PE 36:3

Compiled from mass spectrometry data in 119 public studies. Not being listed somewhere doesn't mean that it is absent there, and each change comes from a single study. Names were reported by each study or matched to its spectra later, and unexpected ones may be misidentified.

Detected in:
- blood plasma (Homo sapiens); 17 studies
- liver (Mus musculus); 12 studies
- blood serum (Homo sapiens); 6 studies
- blood serum (Mus musculus); 6 studies
- blood plasma (Mus musculus); 6 studies
- blood plasma (Rattus norvegicus); 4 studies
- head (Drosophila melanogaster); 3 studies
- cecal contents (Mus musculus); 3 studies
- retina (Mus musculus); 3 studies
- sciatic nerve (Mus musculus); 3 studies
- Huh-7 Lok cells (Homo sapiens); 2 studies
- subcutaneous adipose tissue (Homo sapiens); 2 studies
- liver (Homo sapiens); 2 studies
- feces (Mus musculus); 2 studies
- kidney (Mus musculus); 2 studies
- skeletal muscle (Mus musculus); 2 studies
- cerebral cortex (Mus musculus); 2 studies
- right ventricle (Ovis aries); 2 studies
- eggs (Aedes albopictus); 1 study
- bulb (Allium sativum); 1 study
- seed (Arabidopsis thaliana); 1 study
- leaf (Arabidopsis thaliana); 1 study
- root (Arabidopsis thaliana); 1 study
- uterine flush (Bos taurus); 1 study
- duodenum (Canis lupus familiaris); 1 study
- ileum (Canis lupus familiaris); 1 study
- colon (Canis lupus familiaris); 1 study
- rectum (Canis lupus familiaris); 1 study
- blood plasma (Canis lupus familiaris); 1 study
- larva (Danio rerio); 1 study
- fruit (Fragaria x ananassa); 1 study
- whole body (Haemonchus contortus); 1 study
- MDA-MB-468 cells (Homo sapiens); 1 study
- urine (Homo sapiens); 1 study
- kidney (Homo sapiens); 1 study
- bronchoalveolar lavage fluid (Homo sapiens); 1 study
- white adipose tissue (Homo sapiens); 1 study
- Huh7 cells (Homo sapiens); 1 study
- GSC 8-11 cells (Homo sapiens); 1 study
- pancreatic cyst fluid (Homo sapiens); 1 study
- skeletal muscle (Homo sapiens); 1 study
- muscle (Homo sapiens); 1 study
- K562 cells (Homo sapiens); 1 study
- iPSC-derived cardiomyocytes (Homo sapiens); 1 study
- BT-549 cells (Homo sapiens); 1 study
- feces (Homo sapiens); 1 study
- visceral adipose tissue (Homo sapiens); 1 study
- prostate (Homo sapiens); 1 study
- 22Rv1 cells (Homo sapiens); 1 study
- BE(1)N cells (Homo sapiens); 1 study
- BE(2) cells (Homo sapiens); 1 study
- CHLA-122 cells (Homo sapiens); 1 study
- CHLA-136 cells (Homo sapiens); 1 study
- CHLA-15 cells (Homo sapiens); 1 study
- CHLA-20 cells (Homo sapiens); 1 study
- COG-N-144 cells (Homo sapiens); 1 study
- COG-N-145 cells (Homo sapiens); 1 study
- hepatocytes (Homo sapiens); 1 study
- umbilical cord blood plasma (Homo sapiens); 1 study
- cord blood plasma (Homo sapiens); 1 study
- HOG cells (Homo sapiens); 1 study
- brain organoids (Homo sapiens); 1 study
- HEK293T cells (Homo sapiens); 1 study
- neutrophils (Homo sapiens); 1 study
- thyroid (Homo sapiens); 1 study
- frontal cortex (Homo sapiens); 1 study
- A549 cells (Homo sapiens); 1 study
- leaf (Lactuca sativa); 1 study
- fruit (Malus domestica); 1 study
- ear skin (Mus musculus); 1 study
- white adipose tissue (Mus musculus); 1 study
- embryonic fibroblasts (Mus musculus); 1 study
- embryonic stem cells (Mus musculus); 1 study
- induced pluripotent stem cells (Mus musculus); 1 study
- intestine (Mus musculus); 1 study
- proximal small intestine (Mus musculus); 1 study
- distal small intestine (Mus musculus); 1 study
- gastric antrum (Mus musculus); 1 study
- gastric corpus (Mus musculus); 1 study
- dorsal root ganglion (Mus musculus); 1 study
- epididymal adipose tissue (Mus musculus); 1 study
- cecum (Mus musculus); 1 study
- cecum (Mus musculus with Bacteroides thetaiotaomicron); 1 study
- RAW264.7 cells (Mus musculus); 1 study
- entorhinal cortex (Mus musculus); 1 study
- primary visual cortex (Mus musculus); 1 study
- cortical neurons (Mus musculus); 1 study
- lung airways (Mus musculus); 1 study
- CH12 cells (Mus musculus); 1 study
- blood serum (Mus musculus with Toxoplasma gondii); 1 study
- heart (Mus musculus); 1 study
- brain (Mus musculus); 1 study
- spinal cord (Mus musculus); 1 study
- lung (Mus musculus); 1 study
- mPDAC1 cells (Mus musculus); 1 study
- pancreatic cancer cells (Mus musculus); 1 study
- embryonic cerebral cortex (Mus musculus); 1 study
- CD4+ T cells (Mus musculus); 1 study
- portal vein plasma (Mus musculus); 1 study
- leaf (Ocimum basilicum); 1 study
- supraspinatus muscle (Rattus norvegicus); 1 study
- distal colon (Rattus norvegicus); 1 study
- colon (Rattus norvegicus); 1 study
- intestinal neoplasm (Rattus norvegicus); 1 study
- blood serum (Rattus norvegicus); 1 study
- hippocampus (Rattus norvegicus); 1 study
- gastrocnemius muscle (Rattus norvegicus); 1 study
- heart (Rattus norvegicus); 1 study
- kidney (Rattus norvegicus); 1 study
- lung (Rattus norvegicus); 1 study
- liver (Rattus norvegicus); 1 study
- fruit (Solanum lycopersicum); 1 study
- cultured cells (Trypanosoma brucei brucei); 1 study

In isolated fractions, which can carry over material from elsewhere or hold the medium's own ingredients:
- corpus luteum, lipid droplets (Bos taurus); 1 study
- skeletal muscle, mitochondria (Homo sapiens); 1 study
- frontal cortex, extracellular vesicles (Homo sapiens); 1 study
- gastric corpus, isolated glands (Mus musculus); 1 study
- RAW264.7 cells, dense microsomes (Mus musculus); 1 study
- RAW264.7 cells, mitochondria (Mus musculus); 1 study
- RAW264.7 cells, nucleus (Mus musculus); 1 study
- RAW264.7 cells, plasma membrane (Mus musculus); 1 study
- skeletal muscle, mitochondria (Mus musculus); 1 study
- gastrocnemius muscle, mitochondria (Rattus norvegicus); 1 study

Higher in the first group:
- db/db diabetic vs db/m control [blood plasma of mice]: 1.7-fold (n=5)
- delivery vs first trimester [maternal blood plasma from pregnant women]: 1.6-fold (n=56)
- after meal vs before meal, high-fat diet [blood plasma of rats fed a high-fat diet]: 3.4-fold (n=10)
- high-fat diet vs low-fat control diet, after meal [blood plasma of rats fed a high-fat diet vs blood plasma of rats fed a low-fat control diet]: 1.9-fold (n=10)
- myriocin vs no myriocin, both on trans-unsaturated high-fat diet [blood plasma of Ldlr-/- mice fed a high-fat diet enriched in trans unsaturated fatty acids]: 2.7-fold (n=10)
- trans vs cis unsaturated high-fat diet [blood plasma of Ldlr-/- mice fed a high-fat diet enriched in trans unsaturated fatty acids vs blood plasma of Ldlr-/- mice fed a high-fat diet enriched in cis unsaturated fatty acids]: 4.3-fold (n=10)
- deoxycholic acid in drinking water vs plain water, both on high-fat diet [serum of adult male C57BL/6 mice]: 1.6-fold (n=11)
- TgLC vs TgL mice after tamoxifen, both fasted [serum of adult mice]: 2.2-fold (n=4)
- high fat diet vs control diet, in Chchd10 S55L mutant mice [serum of 250-day-old female mice]: 1.7-fold (n=6)
- esophageal adenocarcinoma vs healthy normal esophagus [esophageal biopsy tissue from patients]: 2.5-fold (n=10)
- trans-fatty-acid vs cis-fatty-acid high-fat diet [liver of Ldlr-/- mice]: 1.7-fold (n=10)
- tung oil-BSA vs fatty acid-free BSA, cells in TIFM [mouse mPDAC1 pancreatic cancer cells cultured in TIFM (tumor interstitial fluid medium)]: 1.8-fold (n=3)
- lipid-depleted vs lipid-replete serum, in RPMI [KrasG12D; Trp53-null mouse pancreatic ductal adenocarcinoma cells (mPDAC1) cultured in RPMI-1640]: 2-fold (n=3)
- newborn (day of birth) vs near-term fetus (gestational day 142) [right ventricle heart tissue of near-term fetal and newborn sheep]: 2.1-fold (n=7)
- 30 days after rotator cuff tear vs before tear [left supraspinatus muscle of rats]: 1.7-fold (n=5)

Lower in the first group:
- high-fat diet vs chow diet, both with plain water [serum of adult male C57BL/6 mice]: 2.9-fold (n=11)
- repeated closed-head impacts vs sham, 4 h after [serum of adult male and female Sprague-Dawley rats]: 1.9-fold (n=11)
- fasted vs fed in TgL mice after tamoxifen [serum of adult mice]: 2.3-fold (n=4)
- pSymB deletion vs wild type [intracellular metabolites of Sinorhizobium meliloti Rm2011 cells grown in M9 minimal medium with sucrose]: 1.6-fold (n=5)
- pSymA and pSymB double deletion vs wild type [intracellular metabolites of Sinorhizobium meliloti Rm2011 cells grown in M9 minimal medium with sucrose]: 2.1-fold (n=5)
- specific-pathogen-free microbiota vs germ-free [feces of adult C57BL/6 mice]: 1.6-fold (n=6)
- 370 µM homocysteine for 48 h vs 100 µM methionine at 0 h [human MDA-MB-468 breast cancer cells]: 1.8-fold (n=4)
- 10 days after rotator cuff tear vs before tear [left supraspinatus muscle of rats]: 1.6-fold (n=5)

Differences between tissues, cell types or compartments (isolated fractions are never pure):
- colon vs ileum [Canis lupus familiaris]: 7.9-fold higher (n=6)
- cord blood vs first trimester maternal plasma [Homo sapiens]: 3.3-fold lower (n=44)